# LD24793p (Ref1) in Drosophila melanogaster

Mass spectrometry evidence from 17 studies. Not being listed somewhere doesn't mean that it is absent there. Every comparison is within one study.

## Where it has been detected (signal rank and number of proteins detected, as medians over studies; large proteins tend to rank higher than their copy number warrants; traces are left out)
* prepupa; rank 820 of 6900 (1 study)
* S2 cells; rank 400 of 1400 (1 study)
* head; rank 930 of 5300 (3 studies, 780 to 1100)
* larva; rank 920 of 5100 (2 studies, 640 to 1200)
* S2 cells (Drosophila melanogaster with Cricket paralysis virus); rank 480 of 1400 (1 study)
* S2R+ cells; rank 870 of 4200 (1 study)
* testis; rank 1400 of 5700 (1 study)
* embryo; rank 840 of 1600 (1 study)
* flight muscle; rank 1100 of 2200 (1 study)
* midgut; rank 1400 of 2400 (1 study)

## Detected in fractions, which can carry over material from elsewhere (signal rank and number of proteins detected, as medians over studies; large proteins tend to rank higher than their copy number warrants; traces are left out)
* L2-4 cells, chromatin; rank 49 of 3400 (1 study)
* embryo, nucleus; rank 100 of 3600 (1 study)
* Kc167 cells, nucleus; rank 210 of 3600 (1 study)
* L2-4 cells, final pellet; rank 210 of 3300 (1 study)
* L2-4 cells, soluble nuclear extract; rank 350 of 3800 (1 study)
* L2-4 cells, membranes; rank 450 of 3900 (1 study)
* L2-4 cells, cytoplasm; rank 450 of 3300 (1 study)
* S2 cells, lipid droplets; rank 530 of 4100 (1 study)
* brain, mitochondria; rank 600 of 2000 (1 study)

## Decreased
* heterozygous dilp1 mutation vs mtDNA mutator alone, in whole third instar Drosophila melanogaster larvae: 1.5× (n=4)

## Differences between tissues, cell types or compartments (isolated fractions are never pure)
* jump muscle vs flight muscle, in Drosophila melanogaster: 2× higher (n=2)